== Exocyst complex component Sec8 (EXOC4) in Gallus gallus [A0A8V0XRT2] ==

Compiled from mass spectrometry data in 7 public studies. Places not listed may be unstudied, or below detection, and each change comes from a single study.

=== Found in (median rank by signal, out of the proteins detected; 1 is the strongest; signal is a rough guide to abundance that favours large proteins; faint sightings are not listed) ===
- brain: rank 1400 of 6300 (1 study)
- DT40 cells: rank 2200 of 5100 (2 studies, 1900 to 2600)
- liver: rank 2800 of 5300 (1 study)
- chondrogenic micromass culture: rank 3300 of 5900 (1 study)
- midbrain: rank 3700 of 5800 (1 study)

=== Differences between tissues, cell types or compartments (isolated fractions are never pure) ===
- migrasomes (collagen) vs cell body [Gallus gallus embryo cells]: 1.3× higher (n=3)